# Uncharacterized protein (PP_1397) in Pseudomonas putida

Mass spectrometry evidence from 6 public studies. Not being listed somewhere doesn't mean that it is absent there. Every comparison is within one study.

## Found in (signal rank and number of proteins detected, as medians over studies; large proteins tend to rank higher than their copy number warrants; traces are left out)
cultured cells [rank 1200 of 2400 (4 studies, 970 to 1400)]

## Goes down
acetate vs glucose as carbon source — Pseudomonas putida KT2440 wild-type strain cultures — 3.5-fold (n=3)
48 h vs 8 h in deepwell plates — Pseudomonas putida KT2440 engineered strain 2595 — 2.5-fold (n=3)
50 uM PQQ vs DMSO, start-phase culture — Pseudomonas putida KT2440 cells — 1.5-fold (n=4)